## Dihydropyrimidinase-related protein 4 (Dpysl4) in Rattus norvegicus

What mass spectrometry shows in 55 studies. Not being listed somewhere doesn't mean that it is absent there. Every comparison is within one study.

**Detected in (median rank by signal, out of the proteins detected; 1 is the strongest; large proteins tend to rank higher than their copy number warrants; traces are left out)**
cerebellum molecular layer; no. 79 of 5100 (1 study)
visual cortex; no. 100 of 1900 (1 study)
cerebellar white matter; no. 180 of 4900 (1 study)
medial amygdala; no. 200 of 4500 (1 study)
frontal cortex; no. 270 of 5800 (2 studies, 120 to 430)
brain; no. 230 of 3200 (9 studies, middle half 200 to 390)
lateral septum; no. 300 of 3800 (1 study)
hippocampus; no. 340 of 4200 (10 studies, middle half 290 to 410)
retina; no. 140 of 520 (2 studies, 94 to 180)
oligodendrocyte precursor cells; no. 350 of 3400 (1 study)
cortical neurons; no. 360 of 3300 (2 studies, 230 to 480)
neocortex; no. 390 of 3300 (1 study)
trigeminal ganglion; no. 500 of 4800 (1 study)
neurointermediate lobe of pituitary; no. 670 of 7400 (2 studies, 660 to 680)
cerebral cortex; no. 580 of 3900 (1 study)
medial prefrontal cortex; no. 640 of 4500 (1 study)
nucleus accumbens; no. 760 of 5900 (2 studies, 370 to 1100)
spinal cord; no. 1000 of 5500 (4 studies, 320 to 2000)
lung; no. 1100 of 5100 (1 study)
NR8383 cells; no. 1200 of 6000 (1 study)
INS-1E cells; no. 1700 of 10000 (1 study)
testis; no. 1100 of 3000 (4 studies, 820 to 1500)
spinal dorsal horn; no. 840 of 1700 (1 study)
kidney; no. 1600 of 5300 (2 studies, 1300 to 1900)
cochlea; no. 1200 of 2000 (1 study)
muscle; no. 1000 of 1400 (1 study)
heart primordium; no. 2900 of 7200 (1 study)
primitive heart tube; no. 3700 of 7100 (1 study)

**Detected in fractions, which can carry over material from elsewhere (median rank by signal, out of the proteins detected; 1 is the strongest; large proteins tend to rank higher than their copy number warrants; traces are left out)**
prefrontal cortex, cytosol; no. 80 of 1200 (2 studies)
cultured neurons, membranes; no. 120 of 2300 (1 study)
hippocampus, synaptoneurosomes; no. 160 of 3800 (1 study)
prefrontal cortex, synaptosol; no. 130 of 850 (1 study)
prefrontal cortex, non-synaptic mitochondria; no. 150 of 960 (1 study)
frontal cortex, synaptosomes; no. 550 of 6700 (1 study)
striatum, membranes; no. 350 of 2400 (1 study)
prefrontal cortex, synaptosomes; no. 330 of 1800 (1 study)
hippocampus, synaptosomes; no. 480 of 2100 (1 study)
INS-1E cells, cytoplasm; no. 890 of 6800 (1 study)
brain, synaptic vesicles; no. 730 of 3200 (1 study)
INS-1E cells, nucleus; no. 1500 of 9300 (1 study)

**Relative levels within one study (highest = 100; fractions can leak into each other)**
brain 100, testis 25, spleen 2
testis 100, lung 92, kidney 4
fractions of INS-1E cells: cytoplasm 100, nucleus 56, whole 38, membranes 5

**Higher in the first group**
iE-DAP with CDX vs iE-DAP alone [rat alveolar macrophage NR8383 cells]: 1.7x (n=4)
6 days of differentiation vs undifferentiated [primary oligodendrocyte precursor cells from neonatal rat cortex, differentiated in culture]: 2.2x (n=2)
ATG5 knockout vs wild type [rat PC12 cells (total cell lysate)]: quantified only in ATG5 KO (n=3)

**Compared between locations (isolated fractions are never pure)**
synaptic vesicle fraction vs synaptosome fraction [Rattus norvegicus brain]: 2.8x lower (n=3)
brain vs liver [Rattus norvegicus]: quantified only in brain (n=3)
cytoplasm vs total lysate [Rattus norvegicus INS-1E cells]: 2.1x higher (n=3)
membrane fraction vs total lysate [Rattus norvegicus INS-1E cells]: 8x lower (n=3)
lung vs kidney [Rattus norvegicus]: 21x higher (n=4)
skeletal muscle vs liver, both fresh frozen [Rattus norvegicus]: 2.8x lower (n=4)
testis vs liver, both fresh frozen [Rattus norvegicus]: 1.5x lower (n=4)
testis vs kidney [Rattus norvegicus]: 27x higher (n=4)